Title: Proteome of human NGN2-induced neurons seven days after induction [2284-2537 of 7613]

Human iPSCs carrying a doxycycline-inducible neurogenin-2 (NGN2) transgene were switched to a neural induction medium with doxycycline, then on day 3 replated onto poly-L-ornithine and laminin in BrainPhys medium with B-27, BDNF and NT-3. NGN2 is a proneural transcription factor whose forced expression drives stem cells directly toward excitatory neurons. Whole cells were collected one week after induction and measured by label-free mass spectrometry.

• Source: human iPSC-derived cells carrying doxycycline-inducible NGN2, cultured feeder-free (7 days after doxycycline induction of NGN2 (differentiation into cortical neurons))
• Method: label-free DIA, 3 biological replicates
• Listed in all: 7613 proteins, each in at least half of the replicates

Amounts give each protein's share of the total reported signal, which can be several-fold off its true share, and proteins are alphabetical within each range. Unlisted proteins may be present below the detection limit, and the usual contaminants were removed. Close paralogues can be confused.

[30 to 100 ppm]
• AAK1 (AP2-associated protein kinase 1)
• ABCB7 (Iron-sulfur clusters transporter ABCB7, mitochondrial)
• ABCD3 (ATP-binding cassette sub-family D member 3)
• ABHD11 (sn-1-specific diacylglycerol lipase ABHD11)
• ACAA1 (3-ketoacyl-CoA thiolase, peroxisomal)
• ADNP (Activity-dependent neuroprotector homeobox protein)
• AGL (Glycogen debranching enzyme)
• AMPH (Amphiphysin)
• ANO10 (Anoctamin-10)
• ANO6 (Anoctamin-6)
• AP3B2 (AP-3 complex subunit beta-2)
• AP3S1 (AP-3 complex subunit sigma-1)
• ARFIP1 (Arfaptin-1)
• ARGLU1 (Arginine and glutamate-rich protein 1)
• ARMC1 (Armadillo repeat-containing protein 1)
• ATL1 (Atlastin-1)
• ATP1B2 (Sodium/potassium-transporting ATPase subunit beta-2)
• BCL2L1 (Bcl-2-like protein 1)
• BDH2 (Dehydrogenase/reductase SDR family member 6)
• BPNT2 (Golgi-resident adenosine 3',5'-bisphosphate 3'-phosphatase)
• BRD1 (Bromodomain-containing protein 1)
• BRK1 (Protein BRICK1)
• BRSK2 (Serine/threonine-protein kinase BRSK2)
• BTAF1 (TATA-binding protein-associated factor 172)
• BTBD17 (BTB/POZ domain-containing protein 17)
• C2CD5 (C2 domain-containing protein 5)
• CADM1 (Cell adhesion molecule 1)
• CBL (E3 ubiquitin-protein ligase CBL)
• CD151 (CD151 antigen)
• CDH1 (Cadherin-1)
• CELF4 (CUGBP Elav-like family member 4)
• CFAP20 (Cilia- and flagella-associated protein 20)
• CGGBP1 (CGG triplet repeat-binding protein 1)
• CHAMP1 (Chromosome alignment-maintaining phosphoprotein 1)
• CHGA (Chromogranin-A)
• CHORDC1 (Cysteine and histidine-rich domain-containing protein 1)
• CLCN6 (H(+)/Cl(-) exchange transporter 6)
• CLIP2 (CAP-Gly domain-containing linker protein 2)
• CLPTM1 (Putative lipid scramblase CLPTM1)
• CLPX (ATP-dependent clpX-like chaperone, mitochondrial)
• CPEB2 (Cytoplasmic polyadenylation element-binding protein 2)
• CPOX (Oxygen-dependent coproporphyrinogen-III oxidase, mitochondrial)
• CRIP2 (Cysteine-rich protein 2)
• CRTAP (Cartilage-associated protein)
• CRYZL1 (Quinone oxidoreductase-like protein 1)
• CSTF1 (Cleavage stimulation factor subunit 1)
• CSTF2T (Cleavage stimulation factor subunit 2 tau variant)
• CWC22 (Pre-mRNA-splicing factor CWC22 homolog)
• CYGB (Cytoglobin)
• CYTH1 (Cytohesin-1)
• DBNL (Drebrin-like protein)
• DCAF7 (DDB1- and CUL4-associated factor 7)
• DDX54 (ATP-dependent RNA helicase DDX54)
• DGLUCY (D-glutamate cyclase, mitochondrial)
• DHX36 (ATP-dependent DNA/RNA helicase DHX36)
• DIABLO (Diablo IAP-binding mitochondrial protein)
• DNAJB6 (DnaJ homolog subfamily B member 6)
• DTD1 (D-aminoacyl-tRNA deacylase 1)
• EBNA1BP2 (Probable rRNA-processing protein EBP2)
• ECI2 (Enoyl-CoA delta isomerase 2)
• EDF1 (Endothelial differentiation-related factor 1)
• EIF2B2 (Translation initiation factor eIF2B subunit beta)
• EIF4EBP1 (Eukaryotic translation initiation factor 4E-binding protein 1)
• EMC6 (ER membrane protein complex subunit 6)
• EMC7 (Endoplasmic reticulum membrane protein complex subunit 7)
• EMD (Emerin)
• EPHB2 (Ephrin type-B receptor 2)
• EPS15L1 (Epidermal growth factor receptor substrate 15-like 1)
• ETFDH (Electron transfer flavoprotein-ubiquinone oxidoreductase, mitochondrial)
• ETHE1 (Persulfide dioxygenase ETHE1, mitochondrial)
• EXOSC9 (Exosome complex component RRP45)
• FABP7 (Fatty acid-binding protein, brain)
• FADS1 (Acyl-CoA (8-3)-desaturase)
• FAHD1 (Oxaloacetate tautomerase FAHD1, mitochondrial)
• FAM3C (Protein FAM3C)
• FAT3 (Protocadherin Fat 3)
• FERMT2 (Fermitin family homolog 2)
• FLNA (Filamin-A)
• FMR1 (Fragile X messenger ribonucleoprotein 1)
• FUS (RNA-binding protein FUS)
• GAK (Cyclin-G-associated kinase)
• GEMIN5 (Gem-associated protein 5)
• GET1 (Guided entry of tail-anchored proteins factor 1)
• GFM2 (Ribosome-releasing factor 2, mitochondrial)
• GFUS (GDP-L-fucose synthase)
• GLMN (Glomulin)
• GMDS (GDP-mannose 4,6 dehydratase)
• GMIP (GEM-interacting protein)
• GNAZ (Guanine nucleotide-binding protein G(z) subunit alpha)
• GOPC (Golgi-associated PDZ and coiled-coil motif-containing protein)
• GPRIN3 (G protein-regulated inducer of neurite outgrowth 3)
• GRIPAP1 (GRIP1-associated protein 1)
• GTF2F2 (General transcription factor IIF subunit 2)
• HBS1L (HBS1-like protein)
• HDDC2 (5'-deoxynucleotidase HDDC2)
• HEBP2 (Heme-binding protein 2)
• HIBADH (3-hydroxyisobutyrate dehydrogenase, mitochondrial)
• HINT3 (Adenosine 5'-monophosphoramidase HINT3)
• HPF1 (Histone PARylation factor 1)
• HSD17B11 (Estradiol 17-beta-dehydrogenase 11)
• HSD17B7 (3-keto-steroid reductase/17-beta-hydroxysteroid dehydrogenase 7)
• HSPA4L (Heat shock 70 kDa protein 4L)
• INTS3 (Integrator complex subunit 3)
• IQGAP2 (Ras GTPase-activating-like protein IQGAP2)
• IRF2BPL (Probable E3 ubiquitin-protein ligase IRF2BPL)
• ISOC1 (Isochorismatase domain-containing protein 1)
• ITM2C (Integral membrane protein 2C)
• ITSN1 (Intersectin-1)
• JAM3 (Junctional adhesion molecule C)
• KHDRBS3 (KH domain-containing, RNA-binding, signal transduction-associated protein 3)
• KIF3A (Kinesin-like protein KIF3A)
• KRR1 (KRR1 small subunit processome component homolog)
• LAMTOR2 (Ragulator complex protein LAMTOR2)
• LDAH (Lipid droplet-associated hydrolase)
• LGALS3BP (Galectin-3-binding protein)
• LINGO1 (Leucine-rich repeat and immunoglobulin-like domain-containing nogo receptor-interacting protein 1)
• LSM1 (U6 snRNA-associated Sm-like protein LSm1)
• LSM14A (Protein LSM14 homolog A)
• MAPK10 (Mitogen-activated protein kinase 10)
• MARK2 (Serine/threonine-protein kinase MARK2)
• MCM4 (DNA replication licensing factor MCM4)
• MCRIP1 (Mapk-regulated corepressor-interacting protein 1)
• MEAK7 (MTOR-associated protein MEAK7)
• MFF (Mitochondrial fission factor)
• MIEN1 (Migration and invasion enhancer 1)
• MINPP1 (Multiple inositol polyphosphate phosphatase 1)
• MMAB (Corrinoid adenosyltransferase MMAB)
• MON2 (Protein MON2 homolog)
• MRPL1 (Large ribosomal subunit protein uL1m)
• MRPL10 (Large ribosomal subunit protein uL10m)
• MRPL11 (Large ribosomal subunit protein uL11m)
• MRPL24 (Large ribosomal subunit protein uL24m)
• MRPL39 (Large ribosomal subunit protein mL39)
• MRPL4 (Large ribosomal subunit protein uL4m)
• MRPS12 (Small ribosomal subunit protein uS12m)
• MRPS18A (Large ribosomal subunit protein mL66)
• MRPS26 (Small ribosomal subunit protein mS26)
• MRRF (Ribosome-recycling factor, mitochondrial)
• MT-ND1 (NADH-ubiquinone oxidoreductase chain 1)
• MTA2 (Metastasis-associated protein MTA2)
• MTPN (Myotrophin)
• MYCBP2 (E3 ubiquitin-protein ligase MYCBP2)
• NAGA (Alpha-N-acetylgalactosaminidase)
• NBAS (NBAS subunit of NRZ tethering complex)
• NDUFB5 (NADH dehydrogenase [ubiquinone] 1 beta subcomplex subunit 5, mitochondrial)
• NEO1 (Neogenin)
• NHP2 (H/ACA ribonucleoprotein complex subunit 2)
• NIF3L1 (NIF3-like protein 1)
• NMT1 (Glycylpeptide N-tetradecanoyltransferase 1)
• NOC2L (Nucleolar complex protein 2 homolog)
• NOL6 (Nucleolar protein 6)
• NPM3 (Nucleoplasmin-3)
• NUDT2 (Bis(5'-nucleosyl)-tetraphosphatase [asymmetrical])
• NUP188 (Nucleoporin NUP188)
• NUP85 (Nuclear pore complex protein Nup85)
• PCNP (PEST proteolytic signal-containing nuclear protein)
• PCYT1A (Choline-phosphate cytidylyltransferase A)
• PCYT2 (Ethanolamine-phosphate cytidylyltransferase)
• PDK3 ([Pyruvate dehydrogenase (acetyl-transferring)] kinase isozyme 3, mitochondrial)
• PDXDC1 (Pyridoxal-dependent decarboxylase domain-containing protein 1)
• PEG10 (Retrotransposon-derived protein PEG10)
• PGM2 (Phosphopentomutase)
• PIGS (GPI-anchor transamidase component PIGS)
• PITHD1 (PITH domain-containing protein 1)
• PML (Protein PML)
• PNKP (Bifunctional polynucleotide phosphatase/kinase)
• POGLUT1 (Protein O-glucosyltransferase 1)
• POLR2A (DNA-directed RNA polymerase II subunit RPB1)
• POLR2C (DNA-directed RNA polymerase II subunit RPB3)
• PPIL4 (Peptidyl-prolyl cis-trans isomerase-like 4)
• PPP1R8 (Nuclear inhibitor of protein phosphatase 1)
• PPP2R2D (Serine/threonine-protein phosphatase 2A 55 kDa regulatory subunit B delta isoform)
• PPP4C (Serine/threonine-protein phosphatase 4 catalytic subunit)
• PPP4R1 (Serine/threonine-protein phosphatase 4 regulatory subunit 1)
• PUS1 (Pseudouridylate synthase 1 homolog)
• PXK (PX domain-containing protein kinase-like protein)
• PYCR2 (Pyrroline-5-carboxylate reductase 2)
• RAB23 (Ras-related protein Rab-23)
• RABIF (Guanine nucleotide exchange factor MSS4)
• RAE1 (mRNA export factor RAE1)
• RELCH (RAB11-binding protein RELCH)
• RFC2 (Replication factor C subunit 2)
• RMDN3 (Regulator of microtubule dynamics protein 3)
• RMND1 (Required for meiotic nuclear division protein 1 homolog)
• RNF214 (RING finger protein 214)
• RNPEP (Aminopeptidase B)
• ROBO2 (Roundabout homolog 2)
• RP2 (Protein XRP2)
• RPE (Ribulose-phosphate 3-epimerase)
• RRP1 (Ribosomal RNA processing protein 1 homolog A)
• RRS1 (Ribosome biogenesis regulatory protein homolog)
• RUSF1 (RUS family member 1)
• SARM1 (NAD(+) hydrolase SARM1)
• SCAF8 (SR-related and CTD-associated factor 8)
• SCAMP3 (Secretory carrier-associated membrane protein 3)
• SCCPDH (Saccharopine dehydrogenase-like oxidoreductase)
• SCYL1 (N-terminal kinase-like protein)
• SDF2L1 (Stromal cell-derived factor 2-like protein 1)
• SEC16A (Protein transport protein Sec16A)
• SEC24A (Protein transport protein Sec24A)
• SF3A2 (Splicing factor 3A subunit 2)
• SH3BP4 (SH3 domain-binding protein 4)
• SIGMAR1 (Sigma non-opioid intracellular receptor 1)
• SIN3A (Paired amphipathic helix protein Sin3a)
• SLC12A2 (Solute carrier family 12 member 2)
• SLC12A7 (Solute carrier family 12 member 7)
• SLC35B2 (Adenosine 3'-phospho 5'-phosphosulfate transporter 1)
• SNRPF (Small nuclear ribonucleoprotein F)
• SPTLC1 (Serine palmitoyltransferase 1)
• STARD3NL (STARD3 N-terminal-like protein)
• STK24 (Serine/threonine-protein kinase 24)
• STRN (Striatin)
• STS (Steryl-sulfatase)
• STX12 (Syntaxin-12)
• SYMPK (Symplekin)
• SYNE2 (Nesprin-2)
• TBC1D24 (TBC1 domain family member 24)
• TBCE (Tubulin-specific chaperone E)
• TBL1XR1 (F-box-like/WD repeat-containing protein TBL1XR1)
• TCF25 (Ribosome quality control complex subunit TCF25)
• THOC3 (THO complex subunit 3)
• TIAL1 (Nucleolysin TIAR)
• TIMM23 (Mitochondrial import inner membrane translocase subunit Tim23)
• TIMM29 (Mitochondrial import inner membrane translocase subunit Tim29)
• TIMM8A (Mitochondrial import inner membrane translocase subunit Tim8 A)
• TLN2 (Talin-2)
• TMEFF1 (Tomoregulin-1)
• TMOD2 (Tropomodulin-2)
• TPD52L2 (Tumor protein D54)
• TPP1 (Tripeptidyl-peptidase 1)
• TRA2B (Transformer-2 protein homolog beta)
• TRUB1 (Pseudouridylate synthase TRUB1)
• TSG101 (Tumor susceptibility gene 101 protein)
• TSPYL4 (Testis-specific Y-encoded-like protein 4)
• TTC1 (Tetratricopeptide repeat protein 1)
• TUBB4A (Tubulin beta-4A chain)
• TWF1 (Twinfilin-1)
• UBAP2L (Ubiquitin-associated protein 2-like)
• UBE2Z (Ubiquitin-conjugating enzyme E2 Z)
• UBFD1 (Ubiquitin domain-containing protein UBFD1)
• UBL5 (Ubiquitin-like protein 5)
• UTP15 (U3 small nucleolar RNA-associated protein 15 homolog)
• VAV2 (Guanine nucleotide exchange factor VAV2)
• VPS26B (Vacuolar protein sorting-associated protein 26B)
• VPS33A (Vacuolar protein sorting-associated protein 33A)
• VPS33B (Vacuolar protein sorting-associated protein 33B)
• VPS45 (Vacuolar protein sorting-associated protein 45)
• WASHC2C (WASH complex subunit 2C)
• WASHC4 (WASH complex subunit 4)
• WASL (Actin nucleation-promoting factor WASL)
• WDFY3 (WD repeat and FYVE domain-containing protein 3)
• WDR43 (WD repeat-containing protein 43)
• YES1 (Tyrosine-protein kinase Yes)
• ZFR (Zinc finger RNA-binding protein)